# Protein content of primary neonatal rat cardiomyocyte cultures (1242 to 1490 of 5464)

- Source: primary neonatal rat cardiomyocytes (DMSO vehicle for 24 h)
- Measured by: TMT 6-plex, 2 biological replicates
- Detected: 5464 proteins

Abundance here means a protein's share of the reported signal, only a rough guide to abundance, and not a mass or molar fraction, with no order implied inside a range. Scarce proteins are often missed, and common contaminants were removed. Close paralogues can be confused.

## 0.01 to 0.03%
E9PSQ0_RAT Protein Acacb (Acacb) [E9PSQ0]; M0RDK9_RAT Protein Acad8 (Acad8) [M0RDK9]; Acyl-coenzyme A thioesterase 2, mitochondrial (Acot2) [O55171]; Low molecular weight phosphotyrosine protein phosphatase (Acp1) [P41498]; Q4FZU0_RAT Acid phosphatase 6, lysophosphatidic (Acp6) [Q4FZU0]; G3V9U0_RAT Acyl-CoA synthetase short-chain family member 2 (Predicted) (Acss2) [G3V9U0]; Aminoacylase-1A (Acy1a) [Q6AYS7]; M0R629_RAT Adenylosuccinate synthetase isozyme 1 (Adssl1) [M0R629]; D3Z9L0_RAT Protein Agk (Agk) [D3Z9L0]; Alkyldihydroxyacetonephosphate synthase, peroxisomal (Agps) [Q9EQR2]; Aminoacyl tRNA synthase complex-interacting multifunctional protein 2 (Aimp2) [Q32PX2]; AH receptor-interacting protein (Aip) [Q5FWY5]; F1LPB4_RAT Protein Akap9 (Akap9) [F1LPB4]; G3V786_RAT Protein Akr1b8 (Akr1b8) [G3V786]; Aldehyde dehydrogenase family 16 member A1 (Aldh16a1) [Q3T1L0]; F1LTG2_RAT Protein Alpk2 (Alpk2) [F1LTG2]; Acidic leucine-rich nuclear phosphoprotein 32 family member B (Anp32b) [Q9EST6]; Q6IRJ7_RAT Annexin (Anxa7) [Q6IRJ7]; Q6IRG9_RAT AP-3 complex subunit mu-1 (Ap3m1) [Q6IRG9]; Brefeldin A-inhibited guanine nucleotide-exchange protein 1 (Arfgef1) [D4A631].
Arfaptin-1 (Arfip1) [Q9JHU5]; F1LXP8_RAT Protein Arhgap18 (Arhgap18) [F1LXP8]; Actin-related protein 2/3 complex subunit 1B (Arpc1b) [O88656]; ATP synthase F(1) complex subunit epsilon, mitochondrial (Atp5f1e) [P29418]; Beta-2-microglobulin (B2m) [P07151]; Large proline-rich protein BAG6 (Bag6) [Q6MG49]; D4A450_RAT Protein Bclaf1 (Bclaf1) [D4A450]; Biliverdin reductase A (Blvra) [P46844]; B5DF65_RAT Biliverdin reductase B (Flavin reductase (NADPH)) (Blvrb) [B5DF65]; Golgi-resident adenosine 3',5'-bisphosphate 3'-phosphatase (Bpnt2) [D4AD37]; Carbonic anhydrase 3 (Ca3) [P14141]; F-actin-capping protein subunit alpha-1 (Capza1) [B2GUZ5]; F-actin-capping protein subunit alpha-2 (Capza2) [Q3T1K5]; Caveolin-1 (Cav1) [P41350]; Caveolae-associated protein 4 (Cavin4) [B1PRL5]; PAT complex subunit CCDC47 (Ccdc47) [Q5U2X6]; CD59 glycoprotein (Cd59) [P27274]; Cell division control protein 42 homolog (Cdc42) [Q8CFN2]; Serine/threonine-protein kinase MRCK beta (Cdc42bpb) [Q7TT49]; Q642E3_RAT CDK5 regulatory subunit associated protein 3, isoform CRA_b (Cdk5rap3) [Q642E3].
Centrosomal protein of 162 kDa (Cep162) [Q4KLH6]; CLIP-associating protein 2 (Clasp2) [Q99JD4]; Clathrin light chain A (Clta) [P08081]; D3ZZT9_RAT Protein Col14a1 (Col14a1) [D3ZZT9]; Collagen alpha-1(III) chain (Col3a1) [P13941]; B1H282_RAT Glycosyltransferase 25 domain containing 1 (Colgalt1) [B1H282]; COP9 signalosome complex subunit 4 (Cops4) [Q68FS2]; Q4KM69_RAT COP9 (Constitutive photomorphogenic) homolog, subunit 5 (Arabidopsis thaliana) (Cops5) [Q4KM69]; Atypical kinase COQ8A, mitochondrial (Coq8a) [Q5BJQ0]; Coronin-6 (Coro6) [Q920J3]; Coronin-7 (Coro7) [O35828]; Copine-1 (Cpne1) [D4A1R8]; Carnitine O-palmitoyltransferase 1, liver isoform (Cpt1a) [P32198]; A0JPL2_RAT Casein kinase 1, alpha 1, isoform CRA_d (Csnk1a1) [A0JPL2]; Cysteine and glycine-rich protein 2 (Csrp2) [Q62908]; B2RYJ3_RAT Protein Cul4a (Cul4a) [B2RYJ3]; Coxsackievirus and adenovirus receptor homolog (Cxadr) [Q9R066]; D3ZEK8_RAT Uncharacterized protein (D3ZEK8); Disabled homolog 2 (Dab2) [O88797]; F1M8K0_RAT Protein Dag1 (Dag1) [F1M8K0].
DDB1- and CUL4-associated factor 8 (Dcaf8) [Q5U2M6]; D3ZD73_RAT Protein Ddx6 (Ddx6) [D3ZD73]; ATP-dependent RNA helicase DHX30 (Dhx30) [Q5BJS0]; Protein diaphanous homolog 1 (Diaph1) [F1M775]; H/ACA ribonucleoprotein complex subunit DKC1 (Dkc1) [P40615]; Q4QR73_RAT DnaJ (Hsp40) homolog, subfamily A, member 4 (Dnaja4) [Q4QR73]; DnaJ homolog subfamily B member 11 (Dnajb11) [Q6TUG0]; DnaJ homolog subfamily C member 10 (Dnajc10) [Q498R3]; B1WBY5_RAT DnaJ (Hsp40) homolog, subfamily C, member 11 (Dnajc11) [B1WBY5]; Dipeptidyl peptidase 2 (Dpp7) [Q9EPB1]; D4ACH6_RAT Dystrobrevin (Dtna) [D4ACH6]; Eukaryotic initiation factor 4A-III (Eif4a3) [Q3B8Q2]; Elongin-C (Eloc) [P83941]; Echinoderm microtubule-associated protein-like 1 (Eml1) [Q4V8C3]; Gamma-enolase (Eno2) [P07323]; Erp44 [Q5VLR5]; FAS-associated factor 1 (Faf1) [Q924K2]; Small ribosomal subunit protein eS30 (Fau) [P62864]; Q5U2V1_RAT FK506 binding protein 10 (Fkbp10) [Q5U2V1]; G3V829_RAT Protein Fubp3 (Fubp3) [G3V829].
B1H2A6_RAT Fxr2 protein (Fxr2) [B1H2A6]; Q6AY21_RAT GTPase activating protein (SH3 domain) binding protein 2 (G3bp2) [Q6AY21]; Glycine amidinotransferase, mitochondrial (Gatm) [P50442]; D3ZT90_RAT Glutaryl-Coenzyme A dehydrogenase (Predicted) (Gcdh) [D3ZT90]; Q9JKB7_RAT Guanine deaminase (Gda) [Q9JKB7]; Glial fibrillary acidic protein (Gfap) [P47819]; D4A746_RAT GDP-mannose pyrophosphorylase B (Predicted), isoform CRA_a (Gmppb) [D4A746]; F1LRV6_RAT GMP reductase (Gmpr) [F1LRV6]; Guanine nucleotide-binding protein G(i) subunit alpha-1 (Gnai1) [P10824]; Q32KJ5_RAT Glucosamine (N-acetyl)-6-sulfatase (Gns) [Q32KJ5]; D3ZQI1_RAT Glutathione peroxidase (Gpx7) [D3ZQI1]; Growth factor receptor-bound protein 2 (Grb2) [P62994]; GrpE protein homolog 1, mitochondrial (Grpel1) [P97576]; HBS1-like protein (Hbs1l) [Q6AXM7]; Histone deacetylase 1 (Hdac1) [Q4QQW4]; D3ZLS5_RAT Protein Hectd1 (Hectd1) [D3ZLS5]; Heme oxygenase 2 (Hmox2) [P23711]; D4A3E1_RAT Protein Hnrpll (Hnrnpll) [D4A3E1]; F1MA65_RAT Protein Hook3 (Hook3) [F1MA65]; Hippocalcin-like protein 1 (Hpcal1) [P62749].
GTPase HRas (Hras) [P20171]; B4F772_RAT Heat shock 70 kDa protein 4L (Hspa4l) [B4F772]; G3V7G6_RAT Heat shock 27kDa protein 3 (Hspb3) [G3V7G6]; Isoamyl acetate-hydrolyzing esterase 1 homolog (Iah1) [Q711G3]; Intercellular adhesion molecule 1 (Icam1) [Q00238]; F1LPS6_RAT Protein Ifit1 (Ifit1) [F1LPS6]; F7F469_RAT Protein Irgm2 (Igtp) [F7F469]; Inhibitor of nuclear factor kappa-B kinase-interacting protein (Ikbip) [Q5EAJ6]; Inositol polyphosphate-5-phosphatase A (Inpp5a) [D3ZZX1]; Phosphatidylinositol 3,4,5-trisphosphate 5-phosphatase 2 (Inppl1) [Q9WVR3]; D4AE96_RAT Importin 7 (Predicted), isoform CRA_c (Ipo7) [D4AE96]; D4A436_RAT Integrin beta (Itgb5) [D4A436]; M0R7A6_RAT Protein Itsn2 (Itsn2) [M0R7A6]; D3ZVS2_RAT L-2-hydroxyglutarate dehydrogenase (Predicted) (L2hgdh) [D3ZVS2]; La-related protein 7 (Larp7) [Q5XI01]; Legumain (Lgmn) [Q9R0J8]; C0KUC5_RAT LIM and senescent cell antigen-like domains 1 isoform D (Lims1) [C0KUC5]; D3ZC82_RAT Protein LOC681371 (LOC687994) [D3ZC82]; B2RYP6_RAT LUC7-like 2 (S. cerevisiae) (Luc7l2) [B2RYP6]; M0R6D4_RAT Uncharacterized protein (M0R6D4).
Microtubule-associated protein 6 (Map6) [Q63560]; D4A644_RAT Protein Map7d1 (Map7d1) [D4A644]; D3ZP96_RAT Protein Mcm2 (Mcm2) [D3ZP96]; LRP chaperone MESD (Mesd) [Q5U2R7]; D3ZE72_RAT Methionine aminopeptidase (Metap1) [D3ZE72]; Malonyl-CoA decarboxylase, mitochondrial (Mlycd) [Q920F5]; B5DFE0_RAT Mpp6 protein (Mpp6) [B5DFE0]; D4A9Z6_RAT Mitochondrial ribosomal protein S35 (Predicted) (Mrps35) [D4A9Z6]; B0BN68_RAT Mitochondrial ribosomal protein S9 (Mrps9) [B0BN68]; B0BN52_RAT Mitochondrial carrier homolog 2 (C. elegans) (Mtch2) [B0BN52]; Interferon-induced GTP-binding protein Mx2 (Mx2) [P18589]; B0BMS8_RAT Myl9 protein (Myl9) [B0BMS8]; D3ZYX5_RAT Protein Myo6 (Myo6) [D3ZYX5]; Neutral cholesterol ester hydrolase 1 (Nceh1) [B2GV54]; Q5RJN0_RAT NADH dehydrogenase (Ubiquinone) Fe-S protein 7 (Ndufs7) [Q5RJN0]; G3V644_RAT NADH dehydrogenase (Ubiquinone) flavoprotein 3-like, isoform CRA_a (Ndufv3) [G3V644]; F1LVX3_RAT Protein Nebl (Nebl) [F1LVX3]; D3ZA85_RAT Histone cell cycle regulation defective interacting protein 5 (Predicted), isoform CRA_a (Nfu1) [D3ZA85]; G3V728_RAT 4-nitrophenylphosphatase domain and non-neuronal SNAP25-like protein homolog 1 (C. elegans), isoform CRA_b (Nipsnap1) [G3V728]; Nucleolar protein 58 (Nop58) [Q9QZ86].
D4A3S8_RAT NOL1/NOP2/Sun domain family, member 2 (Predicted) (Nsun2) [D4A3S8]; Oligophrenin-1 (Ophn1) [P0CAX5]; D3ZRH1_RAT Protein Oxa1l (Oxa1l) [D3ZRH1]; A1A5Q1_RAT Parp9 protein (Parp9) [A1A5Q1]; G3V7E6_RAT Pericentriolar material 1, isoform CRA_b (Pcm1) [G3V7E6]; Programmed cell death protein 6 (Pdcd6) [G3V7W1]; B5DFI9_RAT Pdk3 protein (Pdk3) [B5DFI9]; PDZ and LIM domain protein 7 (Pdlim7) [Q9Z1Z9]; [Pyruvate dehydrogenase [acetyl-transferring]]-phosphatase 1, mitochondrial (Pdp1) [O88483]; D3ZXA6_RAT Protein Pdpr (Pdpr) [D3ZXA6]; Sister chromatid cohesion protein PDS5 homolog B (Pds5b) [Q6TRW4]; G3V6B0_RAT Protein Pdxdc1 (Pdxdc1) [G3V6B0]; Membrane-associated progesterone receptor component 1 (Pgrmc1) [P70580]; D3ZTL3_RAT Protein Phldb2 (Phldb2) [D3ZTL3]; D3ZP47_RAT Phosphohistidine phosphatase 1 (Predicted), isoform CRA_a (Phpt1) [D3ZP47]; Phosphatidylinositol transfer protein beta isoform (Pitpnb) [P53812]; D3ZGF8_RAT DNA-directed RNA polymerase (Polr2a) [D3ZGF8]; Protein phosphatase 1G (Ppm1g) [F1LNI5]; Protein phosphatase methylesterase 1 (Ppme1) [Q4FZT2]; Serine/threonine-protein phosphatase PP1-alpha catalytic subunit (Ppp1ca) [P62138].
F1LW07_RAT Protein Ppp1r13l (Ppp1r13l) [F1LW07]; Protein phosphatase 3 catalytic subunit alpha (Ppp3ca) [P63329]; F1MAH5_RAT Protein Ppp6r3 (Ppp6r3) [F1MAH5]; Palmitoyl-protein thioesterase 1 (Ppt1) [P45479]; Peroxiredoxin-4 (Prdx4) [Q9Z0V5]; D4A0E8_RAT Protein Prmt5 (Prmt5) [D4A0E8]; Pre-mRNA-processing factor 19 (Prpf19) [Q9JMJ4]; E9PSV5_RAT Phosphoserine aminotransferase (Psat1) [E9PSV5]; G3V8U9_RAT Proteasome subunit beta type (Psmb4) [G3V8U9]; Proteasome subunit beta type-6 (Psmb6) [P28073]; Polypyrimidine tract-binding protein 2 (Ptbp2) [Q66H20]; N-acetyltaurine hydrolase (Pter) [Q63530]; Prostaglandin F2 receptor negative regulator (Ptgfrn) [Q62786]; Focal adhesion kinase 1 (Ptk2) [O35346]; Ras-related protein Rab-12 (Rab12) [P35284]; Ras-related protein Rab-14 (Rab14) [P61107]; Ras-related protein Rab-18 (Rab18) [Q5EB77]; Ras-related protein Rab-1B (Rab1b) [P10536]; B0BNK1_RAT Protein Rab5c (Rab5c) [B0BNK1]; D3ZX42_RAT G protein-coupled receptor 21 (Predicted), isoform CRA_a (Rabgap1) [D3ZX42].
M0RD63_RAT Protein Ranbp3 (Ranbp3) [M0RD63]; Ras-related protein Rap-1b (Rap1b) [Q62636]; Reticulocalbin-3 (Rcn3) [I6L9G5]; F1LM55_RAT Protein RGD1309922 (RGD1309922) [F1LM55]; Replication protein A subunit (Rpa1) [Q7TP21]; Large ribosomal subunit protein uL5 (Rpl11) [P62914]; Large ribosomal subunit protein eL31 (Rpl31) [P62902]; Small ribosomal subunit protein uS10 (Rps20) [P60868]; B0BN81_RAT Ribosomal protein S5, isoform CRA_b (Rps5) [B0BN81]; Q5BJU0_RAT Protein Rras2 (Rras2) [Q5BJU0]; Protein S100-A4 (S100a4) [P05942]; SAP domain-containing ribonucleoprotein (Sarnp) [Q498U4]; Saccharopine dehydrogenase-like oxidoreductase (Sccpdh) [Q6AY30]; Retinoid-inducible serine carboxypeptidase (Scpep1) [Q920A6]; Vesicle-trafficking protein SEC22b (Sec22b) [Q4KM74]; G3V9S9_RAT Protein Sec24d (Sec24d) [G3V9S9]; Q5M7T5_RAT Protein Serpinc1 (Serpinc1) [Q5M7T5]; F1LSC3_RAT Protein Sf1 (Sf1) [F1LSC3]; F1LLX7_RAT Secreted frizzled-related protein 1 (Sfrp1) [F1LLX7]; F1LYS7_RAT Protein Sgcd (Sgcd) [F1LYS7].
Sphingosine-1-phosphate lyase 1 (Sgpl1) [Q8CHN6]; B5DFD8_RAT SH3 domain-binding glutamic acid-rich-like protein (Sh3bgrl) [B5DFD8]; Endophilin-A2 (Sh3gl1) [O35964]; Q6MG76_RAT Protein Skiv2l (Skiv2l) [Q6MG76]; Solute carrier family 12 member 4 (Slc12a4) [Q63632]; SWI/SNF-related matrix-associated actin-dependent regulator of chromatin subfamily A member 4 (Smarca4) [Q8K1P7]; D3ZWC6_RAT Protein Sntb1 (Sntb1) [D3ZWC6]; Sorting nexin-3 (Snx3) [Q5U211]; D3ZD11_RAT Protein Spcs2 (Spcs2) [D3ZD11]; B2RYI2_RAT Signal recognition particle subunit SRP68 (Srp68) [B2RYI2]; Q4V7D1_RAT Signal sequence receptor, alpha (Ssr1) [Q4V7D1]; Translocon-associated protein subunit delta (Ssr4) [Q07984]; B2RYD7_RAT Protein Stt3b (Stt3b) [B2RYD7]; Syntaxin-12 (Stx12) [G3V7P1]; Syntaxin-binding protein 1 (Stxbp1) [P61765]; Serine/threonine-protein kinase TAO1 (Taok1) [O88664]; D4A206_RAT Protein Tcof1 (Tcof1) [D4A206]; Very-long-chain enoyl-CoA reductase (Tecr) [Q64232]; Transcription factor A, mitochondrial (Tfam) [Q91ZW1]; Q6AYR1_RAT Protein Tfg (Tfg) [Q6AYR1].
Transmembrane emp24 domain-containing protein 7 (Tmed7) [D3ZTX0]; Tumor protein D54 (Tpd52l2) [Q6PCT3]; Tropomyosin alpha-4 chain (Tpm4) [P09495]; D3ZA22_RAT Protein Trim47 (Trim47) [D3ZA22]; Tumor susceptibility gene 101 protein (Tsg101) [Q6IRE4]; Translin-associated protein X (Tsnax) [Q9JHB5]; B2GV14_RAT Protein Txlna (Txlna) [B2GV14]; Thioredoxin domain-containing protein 12 (Txndc12) [Q498E0]; F2Z3T9_RAT Protein U2af2 (U2af2) [F2Z3T9]; D3ZF89_RAT Protein Ubap2 (Ubap2) [D3ZF89]; M0R4P9_RAT Protein Ube2h (Ube2h) [M0R4P9]; SUMO-conjugating enzyme UBC9 (Ube2i) [P63281]; D3ZXS8_RAT Huntingtin interacting protein 2 (Predicted), isoform CRA_a (Ube2k) [D3ZXS8]; B2RZA9_RAT Protein Ube2l3 (Ube2l3) [B2RZA9]; UBX domain-containing protein 4 (Ubxn4) [Q5HZY0]; Q4QQS7_RAT Protein Umps (Umps) [Q4QQS7]; Ubiquitin carboxyl-terminal hydrolase 7 (Usp7) [Q4VSI4]; Versican core protein (Vcan) [Q9ERB4]; D4A4K4_RAT Protein Vps13c (Vps13c) [D4A4K4]; Vacuolar protein sorting-associated protein 26A (Vps26a) [Q6AY86].
Vacuolar protein sorting-associated protein 29 (Vps29) [B2RZ78]; D3ZIN5_RAT Protein Vwa8 (Vwa8) [D3ZIN5]; WASH complex subunit 2 (Washc2) [Q80X08]; ATP-dependent zinc metalloprotease YME1L1 (Yme1l1) [Q925S8]; 14-3-3 protein gamma (Ywhag) [P61983]; D4AE17_RAT Protein B230120H23Rik (Zak) [D4AE17]; Zinc finger CCCH domain-containing protein 15 (Zc3h15) [Q6U6G5]; D4A0U3_RAT Protein Zfp638 (Zfp638) [D4A0U3]; D4ADF6_RAT Protein Zfyve16 (Zfyve16) [D4ADF6].